## Mitochondrial inner membrane protein OXA1L (OXA1L) in Homo sapiens (entries 1 to 227 of 681)

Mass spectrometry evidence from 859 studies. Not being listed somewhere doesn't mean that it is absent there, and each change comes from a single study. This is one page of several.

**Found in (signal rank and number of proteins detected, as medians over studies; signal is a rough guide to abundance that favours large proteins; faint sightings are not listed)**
- esophageal epithelium — #62 of 2500 (1 study)
- blastocyst — #440 of 5800 (1 study)
- hepatocyte spheroids — #420 of 3100 (1 study)
- OV231 cells — #720 of 7200 (1 study)
- PEO1 cells — #860 of 6300 (1 study)
- proximal tubular epithelial cells — #940 of 6400 (1 study)
- induced hepatocytes — #940 of 5900 (1 study)
- liver sinusoidal endothelial cells — #1100 of 6800 (1 study)
- Merkel cell carcinoma xenograft tumor (Homo sapiens with Mus musculus) — #1500 of 11000 (1 study)
- KM12C cells — #1200 of 6800 (1 study)
- cultured cancer cells — #1400 of 8300 (1 study)
- CD4+ CAR-T cells — #1100 of 5100 (1 study)
- KM12SM cells — #1300 of 6700 (1 study)
- Flp-In T-REx 293 cells — #1400 of 8300 (1 study)
- gastric cancer cell lines — #1400 of 7500 (1 study)
- 293T cells — #1400 of 7600 (1 study)
- Hep3B2.1-7 cells — #1300 of 6600 (1 study)
- MDA-MB-435 cells — #740 of 2000 (1 study)
- Huh7 cells (Homo sapiens with Severe acute respiratory syndrome coronavirus 2) — #1400 of 7600 (1 study)
- KM12L4a cells — #1300 of 5600 (1 study)
- 293T cells (Homo sapiens with Severe acute respiratory syndrome coronavirus 2) — #1500 of 7600 (1 study)
- K029A cells — #1300 of 6300 (1 study)
- OMM2.3 cells — #970 of 3300 (1 study)
- MCF10A cells — #1400 of 7200 (5 studies, 1100 to 2300)
- MCF7 and T47D cells — #1500 of 7400 (1 study)
- OE33 cells — #1300 of 5500 (1 study)
- iPSC-derived cardioids — #1200 of 4600 (1 study)
- SW1463 cells — #1700 of 8600 (1 study)
- telencephalic organoids — #1400 of 5900 (1 study)
- SF188 cells — #970 of 2800 (1 study)
- valve interstitial cells — #1600 of 7600 (1 study)
- NCI-H23 cells — #1400 of 6100 (2 studies, 1400 to 1500)
- NCI-H1975 cells — #1400 of 5500 (2 studies, 1000 to 1800)
- kidney tubular epithelial cells — #1800 of 9200 (1 study)
- RH36 cells — #1200 of 4300 (1 study)
- HEL cells — #1400 of 5500 (1 study)
- MIA PaCa-2 cells — #1400 of 5600 (10 studies, middle half 1400 to 1600)
- CD4+ T cells — #1700 of 7700 (2 studies, 1200 to 2100)
- SK-MEL-147 cells — #1700 of 8000 (1 study)
- Mast97 cells — #1800 of 8700 (1 study)
- prostate cancer organoids — #1600 of 7100 (1 study)
- differentiated neural progenitor cells — #1500 of 5900 (1 study)
- bladder cancer cell lines — #1400 of 4900 (1 study)
- OV81.2 cells — #1700 of 7200 (1 study)
- SW1990 cells — #1600 of 7000 (1 study)
- SD-1 cells — #1500 of 5700 (1 study)
- SEM cells — #1800 of 8100 (1 study)
- UM-UC-3 cells — #1500 of 5200 (1 study)
- MAST109 cells — #1900 of 8700 (1 study)
- RD cells — #1800 of 7700 (2 studies, 1400 to 2200)
- fibroblasts (Homo sapiens with Human betaherpesvirus 5) — #1700 of 6900 (1 study)
- LNCaP cells — #1600 of 6100 (6 studies, 1100 to 2600)
- BT12 cells — #1000 of 2400 (1 study)
- NCI-H2030 cells — #1600 of 5600 (2 studies, 1400 to 1700)
- colon organoids — #1800 of 7500 (1 study)
- iPSC-derived cardiomyocytes — #1700 of 6300 (4 studies, 820 to 3600)
- BT-20 cells — #1600 of 6000 (2 studies, 1500 to 1800)
- Ramos cells — #1700 of 6600 (3 studies, 1000 to 2500)
- hepatocytes — #1400 of 4500 (5 studies, 860 to 2500)
- AGS cells — #1600 of 5300 (3 studies, 1400 to 2400)
- HSMM-C3 cells — #1400 of 4100 (1 study)
- T-ALL cells — #1900 of 7500 (1 study)
- MV4-11 cells — #1700 of 6300 (6 studies, 1000 to 3000)
- VL-17A cells — #1700 of 6100 (1 study)
- soleus muscle — #1500 of 4700 (2 studies, 490 to 2500)
- hepatic stellate cells — #1700 of 6400 (1 study)
- A549-ACE2 cells (Homo sapiens with Severe acute respiratory syndrome coronavirus 2) — #1700 of 5700 (3 studies, 1600 to 2300)
- BE(2)-C cells — #1600 of 5400 (2 studies, 1400 to 1900)
- D283 Med cells — #2200 of 9600 (1 study)
- A549 cells (Homo sapiens with Influenza A virus) — #1900 of 7100 (4 studies, 1300 to 2700)
- A549-ACE2 cells (Homo sapiens with Severe acute respiratory syndrome-related coronavirus) — #1700 of 5700 (1 study)
- Hs 578T cells — #1700 of 5800 (1 study)
- ERα-CALUX cells — #1500 of 4700 (1 study)
- MM6 cells — #1700 of 5900 (1 study)
- OCI-AML5 cells — #1700 of 5900 (1 study)
- MNT-1 cells — #1700 of 5800 (2 studies, 1300 to 2100)
- pelvis bone marrow — #1700 of 5500 (1 study)
- Calu-3 cells — #2000 of 7400 (2 studies, 1400 to 2500)
- DLD-1 cells — #2000 of 7800 (4 studies, 1600 to 2700)
- KM12 cells — #1900 of 6700 (1 study)
- A549-hACE2 cells — #1900 of 6700 (1 study)
- left ventricle myocardium — #1200 of 2800 (1 study)
- microglia — #2000 of 7200 (1 study)
- Huh7 cells (Homo sapiens with MERS coronavirus) — #1900 of 6900 (1 study)
- EOL-1 cells — #1800 of 5900 (1 study)
- A549-hACE2 cells (Homo sapiens with Severe acute respiratory syndrome coronavirus 2) — #1900 of 6700 (1 study)
- SK-N-BE(2) cells — #1900 of 6600 (2 studies, 1800 to 1900)
- SNU-423 cells — #1900 of 6600 (1 study)
- HEK293T cells (Homo sapiens with Severe acute respiratory syndrome coronavirus 2) — #1700 of 5200 (1 study)
- prostate tumor orthograft (Homo sapiens with Mus musculus) — #1300 of 3000 (1 study)
- A549-ACE2 cells — #1800 of 5700 (3 studies, 1300 to 2600)
- Huh7 cells — #2000 of 7400 (9 studies, middle half 1700 to 2400)
- SW480 cells — #1900 of 6700 (8 studies, middle half 1800 to 2700)
- A431 cells — #2100 of 7900 (3 studies, 1900 to 5200)
- BLM cells — #2100 of 7700 (1 study)
- NCI-H929 cells — #2200 of 8500 (1 study)
- giant cell tumor of bone cells — #2000 of 7000 (1 study)
- DAOY cells — #2000 of 7000 (1 study)
- Calu-3 cells (Homo sapiens with Severe acute respiratory syndrome coronavirus 2) — #2000 of 7400 (3 studies, 1700 to 2500)
- AsPC-1 cells — #1900 of 6700 (1 study)
- neurons — #1800 of 5800 (1 study)
- colon goblet cells — #2000 of 6800 (1 study)
- MKN45 cells — #1200 of 2400 (1 study)
- KCNR cells — #2200 of 8700 (1 study)
- BT-474 cells — #2100 of 7700 (2 studies, 1800 to 2400)
- SNU-C5 cells (Homo sapiens with Escherichia coli) — #2300 of 9100 (1 study)
- jejunal enterocytes — #1900 of 6200 (1 study)
- HD-MB03 cells — #1600 of 4300 (2 studies)
- prostate cancer cells — #2000 of 7100 (3 studies, 590 to 2200)
- NCI-H660 cells — #2400 of 9500 (1 study)
- K562 cells — #1900 of 6200 (17 studies, middle half 1600 to 2700)
- double-positive cells — #1900 of 5800 (1 study)
- interventricular septum — #1800 of 5400 (1 study)
- ovarian clear cell carcinoma cells — #1900 of 6100 (1 study)
- blood platelets — #1600 of 4100 (1 study)
- HLE-B3 cells — #1700 of 4600 (1 study)
- astrocytes (Homo sapiens with Human immunodeficiency virus 1 with Severe acute respiratory syndrome coronavirus 2) — #1900 of 5600 (1 study)
- olfactory neuroepithelial cells — #1300 of 2900 (1 study)
- PLB-985 cells — #1900 of 5900 (1 study)
- SIG-M5 cells — #1900 of 5800 (1 study)
- Mono-Mac-6 cells — #1900 of 6000 (1 study)
- WM239A cells — #2100 of 7200 (1 study)
- astrocytes (Homo sapiens with Severe acute respiratory syndrome coronavirus 2) — #1900 of 5600 (1 study)
- enteroids — #2000 of 6300 (1 study)
- ME-1 cells — #1900 of 5800 (1 study)
- pericytes — #2000 of 6500 (1 study)
- PL-21 cells — #1900 of 5700 (1 study)
- iPSC-derived myoblasts — #1900 of 5700 (1 study)
- A549 cells — #2100 of 6900 (21 studies, middle half 2000 to 2400)
- SNU-C5 cells — #2300 of 8000 (1 study)
- OMM2.5 cells — #1500 of 3400 (1 study)
- head and neck squamous cell carcinoma tumor — #2500 of 9200 (1 study)
- liver spheroids — #2000 of 5900 (1 study)
- SW620 cells — #2100 of 6700 (4 studies, 1500 to 3200)
- BeWo b30 cells — #1600 of 4000 (1 study)
- OCI-AML2 cells — #1900 of 5200 (2 studies, 1700 to 2100)
- WaGa cells (Homo sapiens with Merkel cell polyomavirus) — #1700 of 4200 (1 study)
- H4 neuroglioma cells — #1500 of 3500 (1 study)
- jejunal enteroids — #2100 of 6700 (1 study)
- OECM-1 cells — #2100 of 6700 (1 study)
- N/TERT-1 keratinocytes — #2200 of 6900 (1 study)
- HEK293T cells — #2000 of 6100 (30 studies, middle half 1700 to 2800)
- stem cell-derived cerebral organoids — #2000 of 5600 (1 study)
- osteosarcoma cells — #2200 of 7100 (1 study)
- patient-derived tumoroids — #2100 of 6600 (1 study)
- Caco-2 cells (Homo sapiens with Severe acute respiratory syndrome coronavirus 2) — #1900 of 5200 (3 studies, 1800 to 2800)
- H1299 cells — #2300 of 7300 (3 studies, 1700 to 2600)
- CuFi-5 cells — #1600 of 3700 (1 study)
- SK-N-BE(2) cells (Homo sapiens with Human alphaherpesvirus 3) — #2000 of 5600 (1 study)
- iPSC-derived astrocytes (Homo sapiens with JC polyomavirus) — #2300 of 7600 (1 study)
- SU-DIPGXIII cells — #1400 of 2600 (1 study)
- transplanted colon organoids — #1800 of 4700 (1 study)
- OVCAR-3 cells — #2500 of 8700 (2 studies, 2000 to 2900)
- iPSC-derived cardiac cells — #2200 of 6800 (1 study)
- embryonic stem cells — #2300 of 7200 (5 studies, 1400 to 2800)
- Caco-2 cells — #1900 of 5200 (3 studies, 1700 to 2000)
- A673 cells — #2100 of 5900 (2 studies, 830 to 3300)
- vertebra bone marrow — #2000 of 5400 (1 study)
- HepG2 cells — #2100 of 6000 (20 studies, middle half 1500 to 2600)
- primary hepatocytes — #2000 of 5400 (2 studies)
- HAP1 cells — #2300 of 7100 (10 studies, middle half 2000 to 2400)
- endothelial colony forming cells — #2500 of 8300 (1 study)
- HEK293 cells — #2200 of 6700 (38 studies, middle half 1800 to 2700)
- pancreatic cancer cells — #2100 of 6300 (3 studies, 1500 to 2400)
- TEX cells — #2200 of 6800 (1 study)
- colorectal adenoma — #2000 of 5200 (2 studies, 730 to 3200)
- RS4;11 cells — #2100 of 5800 (1 study)
- RPE1 cells — #1900 of 5100 (2 studies, 1900 to 2000)
- induced neurons — #2400 of 7600 (3 studies, 1300 to 3200)
- SKM-1 cells — #2100 of 6000 (1 study)
- NCI-H292 cells — #2100 of 6000 (1 study)
- HUVEC — #2400 of 7500 (4 studies, 1900 to 3700)
- LS1034 cells — #2400 of 7900 (1 study)
- BT-549 cells — #2400 of 7200 (2 studies, 2100 to 2700)
- MCF-7 cells — #2200 of 6400 (21 studies, middle half 1800 to 2700)
- B-ALL cells — #1200 of 1800 (1 study)
- SET-2 cells — #2200 of 5900 (1 study)
- iPSC-derived neuronal cells — #2400 of 7600 (1 study)
- HaCaT cells (Homo sapiens with Human alphaherpesvirus 1) — #2100 of 5800 (1 study)
- PC-3 cells — #2300 of 6600 (8 studies, middle half 2000 to 2700)
- JHOC-5 cells — #2300 of 6900 (2 studies)
- adrenal gland — #2200 of 6300 (3 studies, 2000 to 4600)
- T cells — #1900 of 4600 (4 studies, 1600 to 1900)
- A549 cells (Homo sapiens with Severe acute respiratory syndrome coronavirus 2) — #2100 of 5500 (2 studies)
- SK-BR-3 cells — #2100 of 5600 (3 studies, 2000 to 3800)
- NUGC-4 cells — #1400 of 2300 (1 study)
- HaCaT cells — #2400 of 7100 (4 studies, 2000 to 2600)
- MOLM-13 cells — #2500 of 7600 (2 studies, 2400 to 2500)
- EBC-1 cells — #2400 of 7100 (1 study)
- limbal epithelial stem cells — #1800 of 4100 (1 study)
- SiHa cells (Homo sapiens with Human papillomavirus type 16) — #1800 of 3900 (1 study)
- tumor pericytes — #2100 of 5600 (1 study)
- KG-1 cells — #2200 of 6000 (1 study)
- UT-7 cells — #2200 of 5900 (1 study)
- breast tumor — #2200 of 5700 (2 studies, 1900 to 2400)
- A2780 cells — #2500 of 7300 (3 studies, 1400 to 2700)
- Huh7 cells (Homo sapiens with SARS coronavirus) — #2300 of 6500 (1 study)
- jejunal mucosa — #2300 of 6400 (1 study)
- T47D cells — #2200 of 5700 (4 studies, 1800 to 2600)
- SUM159PT cells — #2100 of 5600 (4 studies, 1700 to 2800)
- cancer cell lines — #2400 of 6900 (2 studies, 2200 to 2600)
- RKO cells — #2200 of 5600 (8 studies, middle half 1700 to 2800)
- HPAF-II cells — #2000 of 4900 (1 study)
- induced pluripotent stem cells — #2600 of 7800 (12 studies, middle half 2300 to 3000)
- ML-2 cells — #2200 of 5800 (1 study)
- HepAD38 cells — #1900 of 4400 (1 study)
- monocyte-derived macrophages — #2200 of 5700 (7 studies, 800 to 3500)
- granulosa cells — #1700 of 3400 (3 studies, 1400 to 3200)
- HCT116 cells — #2300 of 6000 (24 studies, middle half 1800 to 2500)
- pericytes (Homo sapiens with Severe acute respiratory syndrome coronavirus 2) — #2400 of 6500 (1 study)
- OCI-AML3 cells — #2000 of 4300 (3 studies, 1600 to 2000)
- astrocytes — #2100 of 4800 (2 studies, 1900 to 2200)
- KG-1a cells — #2300 of 6000 (1 study)
- ReN-derived astrocytes — #1400 of 2300 (1 study)
- HMC3 cells — #2700 of 8100 (2 studies, 2500 to 2900)
- HEL92.1.7 cells — #2300 of 5800 (1 study)
- SH-SY5Y cells — #2600 of 7500 (11 studies, middle half 2200 to 2800)
- pericytes (Homo sapiens with Human immunodeficiency virus 1 with Severe acute respiratory syndrome coronavirus 2) — #2400 of 6500 (1 study)
- HFF-1 cells — #2200 of 5400 (3 studies, 2200 to 2800)
- heart left ventricle — #2500 of 6800 (2 studies, 2300 to 2700)
- H460 cells — #2100 of 4800 (2 studies, 1400 to 2800)
- LS180 cells — #3200 of 11000 (1 study)
- aortic smooth muscle cells — #2200 of 5300 (1 study)
- Jurkat cells — #2500 of 7000 (8 studies, middle half 2300 to 2700)
- HEK293 Flp-In cells — #2800 of 8400 (1 study)
- LPS141 cells — #2500 of 6600 (1 study)
- bone marrow mesenchymal stem cells — #2300 of 5500 (2 studies, 1800 to 2700)